Title: TMEM147 (BOS complex subunit TMEM147), Homo sapiens [Q9BVK8]

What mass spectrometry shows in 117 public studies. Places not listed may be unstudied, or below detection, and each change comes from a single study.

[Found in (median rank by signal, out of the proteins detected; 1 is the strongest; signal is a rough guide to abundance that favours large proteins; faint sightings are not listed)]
OV231 cells; no. 1800 of 7200 (1 study)
transplanted colon organoids; no. 1600 of 4700 (1 study)
hepatic stellate cells; no. 2000 of 6400 (1 study)
OVCAR-3 cells; no. 2100 of 7300 (1 study)
jejunal enteroids; no. 2100 of 6700 (1 study)
liver sinusoidal endothelial cells; no. 2100 of 6800 (1 study)
jejunal enterocytes; no. 2000 of 6200 (1 study)
intestinal organoid monolayers (Homo sapiens with microbial community); no. 2200 of 6300 (1 study)
exocrine pancreas; no. 2300 of 5800 (2 studies, 1700 to 2800)
pancreatic tumor; no. 2700 of 7600 (1 study)
MIA PaCa-2 cells; no. 2700 of 7700 (2 studies, 2500 to 2900)
Huh7 cells (Homo sapiens with Severe acute respiratory syndrome coronavirus 2); no. 2800 of 7600 (1 study)
pancreatic islets; no. 2800 of 6900 (1 study)
DU145 cells; no. 2800 of 6000 (1 study)
22Rv1 cells; no. 3100 of 7300 (1 study)
BE(2)-C cells; no. 3100 of 7400 (1 study)
jejunal mucosa; no. 3000 of 6400 (1 study)
NCI-H660 cells; no. 3600 of 9500 (1 study)
LNCaP AI cells; no. 3100 of 6700 (1 study)
293T cells; no. 3300 of 7600 (1 study)
K029A cells; no. 3200 of 6600 (1 study)
intestinal epithelial cell monolayers; no. 2900 of 5500 (1 study)
293T cells (Homo sapiens with Severe acute respiratory syndrome coronavirus 2); no. 3400 of 7600 (1 study)
2-cell embryo; no. 3100 of 6100 (1 study)
PEO1 cells; no. 3200 of 6300 (1 study)
PSN1 cells; no. 3800 of 8900 (1 study)
CaOV3 cells; no. 2800 of 5000 (1 study)
colon organoids; no. 3500 of 7500 (1 study)
LNCaP cells; no. 3300 of 6500 (4 studies, 3000 to 4200)
GAMG cells; no. 3300 of 6600 (1 study)
LS174T cells; no. 3200 of 6000 (1 study)
PC-3 cells; no. 3400 of 6800 (2 studies, 2900 to 3900)
iPSC-derived macrophages; no. 4000 of 9100 (1 study)
colon goblet cells; no. 3400 of 6800 (1 study)
germinal vesicle oocytes; no. 3200 of 6000 (1 study)
granulosa cells; no. 3100 of 5200 (2 studies, 3000 to 3100)
OVSAHO cells; no. 3000 of 5000 (1 study)
SH-SY5Y cells; no. 3900 of 8000 (2 studies, 3500 to 4300)
K562 cells; no. 3600 of 7000 (3 studies, 3500 to 5000)
SK-OV-3 cells; no. 3000 of 4900 (1 study)
A549 cells; no. 3800 of 7300 (4 studies, 3100 to 5000)
induced pluripotent stem cells; no. 3900 of 7900 (4 studies, 3400 to 4600)
SW1463 cells; no. 4100 of 8600 (1 study)
HT-1080 cells; no. 4100 of 8500 (2 studies, 3200 to 5100)
THP-1 macrophages; no. 3400 of 5600 (1 study)
thoracic aorta; no. 3700 of 6800 (1 study)
OE33 cells; no. 3400 of 5500 (1 study)
dermal fibroblasts; no. 3700 of 6400 (3 studies, 3500 to 3800)
HEK293 cells; no. 4000 of 7500 (9 studies, middle half 2800 to 4300)
OV81.2 cells; no. 3900 of 7200 (1 study)
enteroids; no. 3700 of 6300 (1 study)
MM.1S cells; no. 3400 of 5400 (1 study)
iPSC-derived endothelial cells; no. 3900 of 6700 (1 study)
Jurkat cells; no. 3800 of 6200 (1 study)
foreskin fibroblasts; no. 3300 of 4800 (1 study)
articular chondrocytes; no. 4100 of 7200 (1 study)
patient-derived tumoroids; no. 4000 of 6600 (1 study)
cultured cancer cells; no. 4500 of 8300 (1 study)
HCT116 cells; no. 4500 of 8300 (3 studies, 3900 to 5100)
KURAMOCHI cells; no. 3500 of 5100 (1 study)
Huh7 cells; no. 4600 of 8700 (2 studies, 2600 to 6500)
glioblastoma cells; no. 4600 of 8700 (2 studies, 4400 to 4700)
MelJuSo cells; no. 4100 of 6700 (1 study)
iPSC-derived neurons; no. 4500 of 8100 (3 studies, 4000 to 4700)
CD4+ T cells; no. 4400 of 7700 (1 study)
HUVEC; no. 3900 of 6000 (1 study)
MCF-7 cells; no. 4100 of 6600 (3 studies, 3500 to 5400)
MDA-MB-231 cells; no. 4200 of 7000 (4 studies, 1800 to 6500)
U2OS cells; no. 4200 of 6700 (3 studies, 3300 to 5000)
BT-474 cells; no. 3800 of 5600 (1 study)
peripheral blood AML blasts; no. 3800 of 5500 (1 study)
breast; no. 4400 of 7300 (1 study)
embryonic stem cells; no. 4400 of 7200 (1 study)
ovarian tumor; no. 4900 of 8900 (1 study)
A673 cells; no. 4200 of 6300 (1 study)
placenta barrier model; no. 4400 of 7000 (1 study)
HEK293T cells; no. 4600 of 7200 (5 studies, 3100 to 5200)
PANC-1 cells; no. 5100 of 8600 (1 study)
breast tumor; no. 4500 of 6700 (1 study)
U1 cells (Homo sapiens with Human immunodeficiency virus 1); no. 4400 of 6400 (1 study)
HEK293 Flp-In cells; no. 5200 of 8400 (1 study)
trophectoderm-like cells; no. 5300 of 8600 (1 study)
prostate cancer organoids; no. 4800 of 7100 (1 study)
SW480 cells; no. 5600 of 8800 (2 studies, 5000 to 6200)
HMC3 cells; no. 5500 of 8200 (1 study)
embryoid bodies; no. 6500 of 9500 (1 study)
iPSC-derived cardiomyocytes; no. 7300 of 11000 (1 study)

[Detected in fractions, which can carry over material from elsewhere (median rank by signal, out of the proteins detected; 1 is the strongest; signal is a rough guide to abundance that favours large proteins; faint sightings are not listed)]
IMR-90 cells, soluble fraction; no. 1600 of 7100 (1 study)

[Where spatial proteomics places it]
endoplasmic reticulum; HEK293 cells, A549 cells
endoplasmic reticulum, including peroxisome; HCC827 cells, NCI-H322 cells

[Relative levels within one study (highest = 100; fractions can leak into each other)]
BT-549 cells 100, HCC1569 cells 91, SK-BR-3 cells 67, HCC1954 cells 67, down to LCC2 cells 47
ALL-PO cells 100, NALM-6 cells 81, HAL-01 cells 76, COG-LL-355h cells 75, down to COG-LL-402h cells 43
fractions of MDA-MB-231 cells: motile vesicles 100, large extracellular vesicles 62, blebbisomes 29

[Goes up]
6 Gy irradiation (48 h) vs untreated, in PBRM1 knockout cells [human 1BR3-hTERT immortalized fibroblasts]: 1.4x (n=2)
riboflavin-deficient vs 1 µM riboflavin medium, 144 h [human A375 melanoma cells]: 1.5x (n=5)
3D culture vs 2D adherent culture, control shGFP cells [human A673 Ewing sarcoma cells]: 1.4x (n=3)
ancestral SARS-CoV-2 (3 days) vs not infected [human Calu-3 lung adenocarcinoma cells]: 1.4x (n=3)
alpha variant SARS-CoV-2 (7 days) vs not infected [human Calu-3 lung adenocarcinoma cells]: 1.4x (n=3)
development group (neonates and infants) vs children and adults [brain microvessels isolated from post-mortem human cortex]: 2.4x (n=10)
14 days of differentiation (PBS) vs undifferentiated [human neural stem cells differentiated in culture for 14 days vs human neural stem cells in culture]: 1.9x (n=3)
rosiglitazone vs solvent control [adipocytes differentiated in culture from stromal vascular fraction cells of human subcutaneous adipose tissue]: 5.7x (n=7)
hypoxia (1% O2, 1 week) vs normoxia (21% O2) [human HEK293 wild-type cells]: 1.6x (n=3)
Inflachromene (5 days) vs untreated [proliferative early-passage human IMR90 lung fibroblasts]: 1.9x (n=3)
day 4 of differentiation vs day 0 iPSCs [human Ff-I01 iPSCs differentiated into hepatocyte-like cells in 2D culture]: 2.8x (n=2)
day 7 of differentiation vs day 0 iPSCs [human Ff-I01 iPSCs differentiated into hepatocyte-like cells in 2D culture]: 2.6x (n=3)
day 9 of differentiation vs day 0 iPSCs [human Ff-I01 iPSCs differentiated into hepatocyte-like cells in 2D culture]: 2.4x (n=3)
day 11 of differentiation vs day 0 iPSCs [human Ff-I01 iPSCs differentiated into hepatocyte-like cells in 2D culture]: 2.7x (n=3); this study has 3 more such comparisons
co-culture with MDA-MB-231 cells (24 h, Transwell) vs culture alone [human MCF7 breast cancer cells]: 1.6x (n=3)
talazoparib (50 nM, 48 h) vs DMSO [human MEL202 uveal melanoma cells with SF3B1 R625G mutation]: 1.4x (n=3)
retinoic acid in 10% FBS for 6 days vs undifferentiated [human SH-SY5Y neuroblastoma cells]: 4.4x (n=3)
PMA-differentiated M0 macrophages vs undifferentiated THP-1 monocytes [PMA-differentiated human THP-1 macrophages vs human THP-1 cells]: 3x (n=3)
DON vs untreated [human U937 promonocytic cells]: 1.5x (n=3)
DON plus prostratin vs untreated [human U937 promonocytic cells]: 1.5x (n=3)
TBXT-inhibiting DARPin D4 vs control DARPin E3_5, both with non-targeting sgRNA [human UM-Chor1 chordoma cells expressing Cas9]: 1.6x (n=3)

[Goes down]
TGFB1 (10 ng/mL, 48 h) vs untreated [human HCCLM3 hepatocellular carcinoma cells]: 1.9x (n=3)
sodium butyrate plus IL-5 (5 days) vs undifferentiated [human HL-60 clone 15 cells]: 1.8x (n=4)
day 7 of neuronal differentiation vs undifferentiated iPSCs [human KOLF2.1J iPSCs differentiated into neurons in culture]: 3.5x (n=5)
day 14 of neuronal differentiation vs undifferentiated iPSCs [human KOLF2.1J iPSCs differentiated into neurons in culture]: quantified only in day 0 (n=5)
day 21 of neuronal differentiation vs undifferentiated iPSCs [human KOLF2.1J iPSCs differentiated into neurons in culture]: quantified only in day 0 (n=5)
olaparib plus abiraterone (24 h) vs untreated [patient-derived organoids from metastatic prostate cancer (line B110L)]: 2.2x (n=2)
olaparib plus abiraterone vs olaparib alone (24 h) [patient-derived organoids from metastatic prostate cancer (line B110L)]: 2x (n=2)

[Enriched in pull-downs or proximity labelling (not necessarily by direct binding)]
FLAG-USP19 pull-down vs FLAG-MXRA8 pull-down [anti-FLAG pull-downs from human HEK293T cells]: 2.9x (n=4)
wild-type envelope pull-down vs control pull-down [anti-FLAG pull-downs from human Huh7 cells expressing FLAG-tagged dengue virus envelope protein]: 22x (n=3)
E273T envelope pull-down vs control pull-down [anti-FLAG pull-downs from human Huh7 cells expressing FLAG-tagged dengue virus envelope protein]: 17x (n=3)
Cav-1 pull-down vs IgG isotype control pull-down [anti-Cav-1 pull-downs from human XG-21 myeloma cells vs anti-IgG isotype control pull-downs from human XG-21 myeloma cells]: quantified only in Cav-1 IP (n=5)

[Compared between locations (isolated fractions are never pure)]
MoVes vs small EVs [extracellular vesicles from human MDA-MB-231 breast cancer cells]: quantified only in MoVes (n=3)
ductal organoids vs exocrine tissue [Homo sapiens]: 10x lower (n=2)
islets vs exocrine tissue, non-pregnant [Homo sapiens]: 1.8x lower (n=6)